## Acireductone dioxygenase (ADI1), Sus scrofa

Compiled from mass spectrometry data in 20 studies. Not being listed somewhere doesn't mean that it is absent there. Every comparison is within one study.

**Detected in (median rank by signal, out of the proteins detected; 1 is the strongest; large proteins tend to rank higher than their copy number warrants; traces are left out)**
• fermented sausage (Sus scrofa with Lactococcus lactis): rank 350 of 1900 (1 study)
• pancreas: rank 880 of 6000 (1 study)
• left atrium: rank 1000 of 5200 (1 study)
• left ventricle: rank 1000 of 5000 (1 study)
• right ventricle: rank 1100 of 5000 (1 study)
• lung: rank 1000 of 4200 (2 studies, 460 to 1500)
• right atrium: rank 1200 of 5200 (1 study)
• liver: rank 1100 of 3700 (2 studies, 930 to 1200)
• endometrium: rank 1300 of 5100 (1 study)
• skeletal muscle: rank 1000 of 3000 (1 study)
• lung: rank 1000 of 2800 (2 studies, 630 to 1500)
• heart: rank 990 of 2400 (1 study)
• longissimus dorsi muscle: rank 1500 of 5100 (1 study)
• cerebral cortex: rank 1500 of 4600 (1 study)
• stomach pylorus: rank 1300 of 3000 (1 study)
• lung upper lobe: rank 1300 of 2900 (1 study)
• heart left ventricle: rank 1100 of 2400 (2 studies, 800 to 1500)
• lung lower lobe: rank 1300 of 3200 (1 study)
• airway leukocytes: rank 1400 of 2400 (1 study)
• artery: rank 1400 of 2100 (1 study)
• anterior pituitary cells: rank 3100 of 6400 (1 study)
• caudate nucleus: rank 3300 of 5100 (1 study)

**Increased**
• 6 months vs 0 months old, large-body Lijiang pigs — longissimus dorsi muscle of large-body Lijiang pigs — 2.5x (n=3)